Glutelin type-D 1 (VIT_06s0004g04060) in Vitis vinifera

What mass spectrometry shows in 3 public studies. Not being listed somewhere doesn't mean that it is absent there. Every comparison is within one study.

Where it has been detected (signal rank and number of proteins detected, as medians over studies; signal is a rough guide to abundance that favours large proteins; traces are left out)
  berry skin (Vitis vinifera with Vitis berlandieri with Vitis riparia) [rank 100 of 1000 (1 study)]
  leaf petiole [rank 250 of 3900 (1 study)]
  leaf petiole (Vitis vinifera with Grapevine red blotch virus) [rank 270 of 4000 (1 study)]
  berry skin [rank 180 of 1000 (1 study)]
  berry skin (Vitis vinifera with Vitis labrusca) [rank 190 of 820 (1 study)]
  berry mesocarp [rank 420 of 1400 (1 study)]
  leaf (Vitis vinifera with Grapevine red blotch virus) [rank 1100 of 2400 (1 study)]
  young leaf (Vitis vinifera with Grapevine red blotch virus) [rank 1200 of 2400 (1 study)]
  leaf [rank 1300 of 2300 (1 study)]
  young leaf [rank 1400 of 2400 (1 study)]

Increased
  post-veraison vs pre-veraison — berry mesocarp of Niagara Rosada grapevine — 1.6x (n=3)